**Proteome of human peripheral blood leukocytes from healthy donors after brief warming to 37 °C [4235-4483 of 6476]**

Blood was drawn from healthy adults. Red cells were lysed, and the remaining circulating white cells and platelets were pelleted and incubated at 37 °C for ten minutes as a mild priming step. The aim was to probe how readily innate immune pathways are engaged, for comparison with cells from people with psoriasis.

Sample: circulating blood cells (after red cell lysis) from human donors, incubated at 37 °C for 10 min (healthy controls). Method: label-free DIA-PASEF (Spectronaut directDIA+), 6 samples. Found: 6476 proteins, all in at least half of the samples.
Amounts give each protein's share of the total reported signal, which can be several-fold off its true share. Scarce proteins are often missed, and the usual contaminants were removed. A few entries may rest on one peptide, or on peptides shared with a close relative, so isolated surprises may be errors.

| gene | accession | amount (ppm) |
| --- | --- | --- |
| POGZ | Q7Z3K3 | 8.2 |
| NHEJ1 | Q9H9Q4 | 8.2 |
| SRSF2 | Q01130 | 8.2 |
| SEMA7A | O75326 | 8.2 |
| PEAK3 | Q6ZS72 | 8.2 |
| B3GNT8 | Q7Z7M8 | 8.2 |
| CEP43 | A0A994J4T6 | 8.2 |
| MICU2 | Q8IYU8 | 8.2 |
| CCDC12 | Q8WUD4 | 8.2 |
| PRRC2A | P48634 | 8.2 |
| SUDS3 | Q9H7L9 | 8.2 |
| P2RX1 | P51575 | 8.2 |
| UAP1L1 | Q3KQV9 | 8.1 |
| UEVLD | Q8IX04 | 8.1 |
| HIRA | P54198 | 8.1 |
| HRG | P04196 | 8.1 |
| PLBD2 | Q8NHP8 | 8.1 |
| UIMC1 | Q96RL1 | 8.1 |
| KCNK6 | Q9Y257 | 8.1 |
| INTS1 | Q8N201 | 8.1 |
| DDB2 | Q92466 | 8.1 |
| CD79A | P11912 | 8 |
| PCID2 | Q5JVF3 | 8 |
| WDR47 | O94967 | 8 |
| ISYNA1 | Q9NPH2 | 8 |
| BDH2 | Q9BUT1 | 8 |
| HMG20A | Q9NP66 | 8 |
| GID8 | Q9NWU2 | 8 |
| IFIT2 | P09913 | 8 |
| NOTCH1 | P46531 | 8 |
| RGS18 | Q9NS28 | 8 |
| PYCR3 | Q53H96 | 8 |
| BDH1 | Q02338 | 8 |
| BIRC2 | Q13490 | 8 |
| OXA1L | Q15070 | 8 |
| LRMDA | A0A087WWI0 | 8 |
| SMC2 | O95347 | 8 |
| NDUFAF2 | Q8N183 | 8 |
| NDEL1 | Q9GZM8 | 8 |
| ATL1 | Q8WXF7 | 8 |
| AP4M1 | O00189 | 8 |
| APOC2 | P02655 | 8 |
| DHODH | Q02127 | 8 |
| GTF2H2C | Q6P1K8 | 8 |
| NT5C3A | B9A035 | 8 |
| UHRF2 | Q96PU4 | 8 |
| FBXL18 | Q96ME1 | 8 |
| NBAS | A2RRP1 | 8 |
| RTN2 | O75298 | 8 |
| ZFTRAF1 | P0DTL6 | 8 |
| AP1S1 | P61966 | 7.9 |
| KEL | P23276 | 7.9 |
| DUSP12 | Q9UNI6 | 7.9 |
| BOLA1 | Q9Y3E2 | 7.9 |
| ZHX2 | Q9Y6X8 | 7.9 |
| ARMC1 | Q9NVT9 | 7.9 |
| COX8A | P10176 | 7.9 |
| KYAT1 | Q16773 | 7.9 |
| RINT1 | Q6NUQ1 | 7.9 |
| BRD1 | O95696 | 7.9 |
| RABGEF1 | Q9UJ41 | 7.9 |
| SHARPIN | Q9H0F6 | 7.9 |
| CLEC4A | Q9UMR7 | 7.9 |
| BLOC1S3 | Q6QNY0 | 7.9 |
| CLPTM1 | O96005 | 7.9 |
| TFIP11 | Q9UBB9 | 7.9 |
| GPA33 | Q99795 | 7.9 |
| TOR2A | Q5JU69 | 7.9 |
| DNAJB12 | Q9NXW2 | 7.8 |
| BTN3A3 | O00478 | 7.8 |
| TLE4 | Q04727 | 7.8 |
| SNRNP27 | Q8WVK2 | 7.8 |
| KIN | O60870 | 7.8 |
| MRPL11 | Q9Y3B7 | 7.8 |
| SUPV3L1 | Q8IYB8 | 7.8 |
| SF3B4 | Q15427 | 7.8 |
| SLC39A11 | Q8N1S5 | 7.8 |
| TGOLN2 | O43493 | 7.8 |
| CYRIA | Q9H0Q0 | 7.8 |
| HMBS | P08397 | 7.8 |
| SNF8 | Q96H20 | 7.8 |
| BRD3 | Q15059 | 7.8 |
| TMEM97 | Q5BJF2 | 7.8 |
| MOB3A | Q96BX8 | 7.8 |
| ASPSCR1 | Q9BZE9 | 7.8 |
| ISY1 | Q9ULR0 | 7.8 |
| HBQ1 | P09105 | 7.8 |
| NME7 | Q9Y5B8 | 7.7 |
| DPEP2 | Q9H4A9 | 7.7 |
| MYCT1 | Q8N699 | 7.7 |
| NISCH | Q9Y2I1 | 7.7 |
| PURB | Q96QR8 | 7.7 |
| MT-ND5 | P03915 | 7.7 |
| SPRYD7 | Q5W111 | 7.7 |
| AIDA | Q96BJ3 | 7.7 |
| QTRT1 | Q9BXR0 | 7.7 |
| VSTM1 | Q6UX27 | 7.7 |
| NSMCE1 | Q8WV22 | 7.7 |
| MARF1 | Q9Y4F3 | 7.7 |
| ABCB6 | Q9NP58 | 7.7 |
| INPP4B | O15327 | 7.7 |
| NELFE | P18615 | 7.7 |
| PIAS1 | O75925 | 7.7 |
| MSI2 | Q96DH6 | 7.7 |
| MOB3C | Q70IA8 | 7.7 |
| PIEZO1 | Q92508 | 7.7 |
| GABPB1 | Q06547 | 7.6 |
| PGGHG | Q32M88 | 7.6 |
| USE1 | Q9NZ43 | 7.6 |
| ZDHHC3 | Q9NYG2 | 7.6 |
| FCGR1A | P12314 | 7.6 |
| NDUFAF3 | Q9BU61 | 7.6 |
| BTF3 | P20290 | 7.6 |
| ST6GAL1 | P15907 | 7.6 |
| CDK9 | P50750 | 7.6 |
| BDNF | P23560 | 7.6 |
| TRIP10 | Q15642 | 7.6 |
| CCDC88A | Q3V6T2 | 7.6 |
| QRICH1 | Q2TAL8 | 7.6 |
| RGS6 | P49758 | 7.6 |
| PRKACB | P22694 | 7.6 |
| UFSP2 | Q9NUQ7 | 7.6 |
| HAT1 | O14929 | 7.6 |
| THNSL1 | Q8IYQ7 | 7.6 |
| MIS12 | Q9H081 | 7.6 |
| TRIM56 | Q9BRZ2 | 7.6 |
| ZPR1 | O75312 | 7.6 |
| TRIM38 | O00635 | 7.6 |
| STX17 | P56962 | 7.6 |
| VWA8 | A3KMH1 | 7.6 |
| MAEA | Q7L5Y9 | 7.6 |
| CLASP1 | Q7Z460 | 7.6 |
| CEP135 | Q66GS9 | 7.5 |
| SHC1 | P29353 | 7.5 |
| WDR3 | Q9UNX4 | 7.5 |
| VPS53 | Q5VIR6 | 7.5 |
| E7ENX8 | E7ENX8 | 7.5 |
| YIF1B | Q5BJH7 | 7.5 |
| NMRK1 | Q9NWW6 | 7.5 |
| GCHFR | P30047 | 7.5 |
| NFIC | P08651 | 7.5 |
| TMEM192 | Q8IY95 | 7.5 |
| PCK2 | Q16822 | 7.5 |
| BAZ1A | Q9NRL2 | 7.5 |
| POGLUT3 | Q7Z4H8 | 7.5 |
| RIPK2 | O43353 | 7.5 |
| WASHC3 | Q9Y3C0 | 7.5 |
| PI4K2A | Q9BTU6 | 7.5 |
| AAAS | Q9NRG9 | 7.5 |
| SUGP2 | Q8IX01 | 7.5 |
| SIRT3 | Q9NTG7 | 7.5 |
| IGF1R | P08069 | 7.5 |
| ABHD17B | Q5VST6 | 7.5 |
| IGHV3OR16-12 | A0A075B7B8 | 7.5 |
| NIBAN2 | Q96TA1 | 7.5 |
| GLE1 | Q53GS7 | 7.5 |
| RUNX1 | Q01196 | 7.5 |
| HBM | Q6B0K9 | 7.4 |
| SMARCC1 | Q92922 | 7.4 |
| PIP5K1C | O60331 | 7.4 |
| OGFRL1 | Q5TC84 | 7.4 |
| ELP5 | Q8TE02 | 7.4 |
| LRP10 | Q7Z4F1 | 7.4 |
| GIPC3 | Q8TF64 | 7.4 |
| PIK3R5 | Q8WYR1 | 7.4 |
| CHCHD5 | Q9BSY4 | 7.4 |
| HMGN5 | P82970 | 7.4 |
| NDUFV3 | P56181 | 7.4 |
| UBL7 | Q96S82 | 7.4 |
| SFT2D2 | O95562 | 7.4 |
| NLE1 | Q9NVX2 | 7.4 |
| MRPL48 | Q96GC5 | 7.4 |
| EXOSC3 | Q9NQT5 | 7.4 |
| FAM241A | Q8N8J7 | 7.4 |
| FAM177A1 | Q8N128 | 7.4 |
| BRD2 | P25440 | 7.4 |
| IGLV1-40 | P01703 | 7.4 |
| RFFL | Q8WZ73 | 7.4 |
| ELAC2 | Q9BQ52 | 7.4 |
| AFM | P43652 | 7.4 |
| CMTR1 | Q8N1G2 | 7.4 |
| ARLN | Q8WVX3 | 7.3 |
| ST3GAL6 | Q9Y274 | 7.3 |
| LPIN2 | Q92539 | 7.3 |
| ABHD11 | Q8NFV4 | 7.3 |
| SAMD9L | Q8IVG5 | 7.3 |
| MRPL46 | Q9H2W6 | 7.3 |
| TRRAP | Q9Y4A5 | 7.3 |
| POLR1D | P0DPB6 | 7.3 |
| HOMER3 | Q9NSC5 | 7.3 |
| RAB39B | Q96DA2 | 7.3 |
| RPS6KA4 | O75676 | 7.3 |
| TRADD | Q15628 | 7.3 |
| UXT | Q9UBK9 | 7.3 |
| STAT2 | P52630 | 7.3 |
| ARFRP1 | Q13795 | 7.3 |
| IL1RAP | Q9NPH3 | 7.3 |
| ZSCAN26 | Q16670 | 7.3 |
| YTHDC2 | Q9H6S0 | 7.3 |
| PTPN2 | P17706 | 7.3 |
| FAM91A1 | Q658Y4 | 7.3 |
| DENND1A | Q8TEH3 | 7.3 |
| LGALS8 | O00214 | 7.3 |
| GET4 | Q7L5D6 | 7.3 |
| DNAJC2 | Q99543 | 7.3 |
| ECM1 | Q16610 | 7.2 |
| RDH14 | Q9HBH5 | 7.2 |
| ATP6V0A2 | Q9Y487 | 7.2 |
| ARHGAP6 | O43182 | 7.2 |
| PTCD3 | Q96EY7 | 7.2 |
| EIF2B2 | P49770 | 7.2 |
| ITPR3 | Q14573 | 7.2 |
| CNRIP1 | Q96F85 | 7.2 |
| HAUS4 | Q9H6D7 | 7.2 |
| AP4B1 | Q9Y6B7 | 7.2 |
| LSS | P48449 | 7.2 |
| SNX29 | Q8TEQ0 | 7.2 |
| NACC1 | Q96RE7 | 7.2 |
| EXOSC7 | Q15024 | 7.2 |
| PHAX | Q9H814 | 7.2 |
| FRMD4B | Q9Y2L6 | 7.2 |
| GCNT1 | Q02742 | 7.2 |
| ARFGEF2 | Q9Y6D5 | 7.2 |
| ABCF2 | Q9UG63 | 7.2 |
| SNX4 | O95219 | 7.2 |
| KAT7 | O95251 | 7.2 |
| PPP2R5D | Q14738 | 7.2 |
| NUP188 | Q5SRE5 | 7.2 |
| OTUD6B | Q8N6M0 | 7.2 |
| SIGLEC10 | Q96LC7 | 7.2 |
| RNF113A | O15541 | 7.2 |
| CDK6 | Q00534 | 7.2 |
| TRGC1 | P0CF51 | 7.2 |
| RIPK3 | Q9Y572 | 7.2 |
| ZBTB7B | O15156 | 7.2 |
| ADAM19 | Q9H013 | 7.2 |
| TRA2A | Q13595 | 7.2 |
| BRD9 | Q9H8M2 | 7.2 |
| AGPAT5 | Q9NUQ2 | 7.2 |
| SP3 | Q02447 | 7.2 |
| YTHDF1 | Q9BYJ9 | 7.2 |
| CSF2RB | P32927 | 7.2 |
| HUS1 | O60921 | 7.1 |
| RTF2 | Q9BY42 | 7.1 |
| ANKRD29 | Q8N6D5 | 7.1 |
| RALGPS2 | Q86X27 | 7.1 |
| PRKAR2B | P31323 | 7.1 |
| C2orf88 | Q9BSF0 | 7.1 |
| USP19 | A0A0A0MR08 | 7.1 |